secB Protein-export protein SecB in Zymomonas mobilis

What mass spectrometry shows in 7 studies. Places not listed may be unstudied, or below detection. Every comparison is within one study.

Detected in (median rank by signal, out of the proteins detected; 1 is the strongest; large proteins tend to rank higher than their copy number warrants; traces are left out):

* cultured cells [#680 of 1500 (7 studies, 340 to 900)]

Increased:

* sucrose-adapted growth vs glucose growth — extracellular fraction (culture supernatant) of Zymomonas mobilis ZM4 expressing Caulobacter crescentus glycosyl hydrolase GH3 — 1.6x (n=3)
* 6 h vs first sample during ammonium-limited shift to N2 fixation — anaerobic minimal-medium cultures of Zymomonas mobilis ZM4 grown on glucose — 1.5x (n=3)
* 25% hydrolysate vs minimal medium — Zymomonas mobilis ZM4 cultures grown anaerobically — 1.7x (n=3)
* 50% hydrolysate vs minimal medium — Zymomonas mobilis ZM4 cultures grown anaerobically — 1.6x (n=3)
* 100% hydrolysate vs minimal medium — Zymomonas mobilis ZM4 cultures grown anaerobically — 2.5x (n=3)
* 0.15 M isobutanol vs untreated minimal medium — Zymomonas mobilis ZM4 cultures grown anaerobically — 1.8x (n=4)

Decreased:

* cellobiose-adapted growth vs glucose growth — extracellular fraction (culture supernatant) of Zymomonas mobilis ZM4 expressing Caulobacter crescentus glycosyl hydrolase GH3 — 1.9x (n=3)
* aerobic vs anaerobic growth, rich medium, growth phase — Zymomonas mobilis ZM4 cells grown in rich medium with glucose — 1.6x (n=3)
* aerobic vs anaerobic growth, rich medium, stationary phase — Zymomonas mobilis ZM4 cells grown in rich medium with glucose — 1.8x (n=3)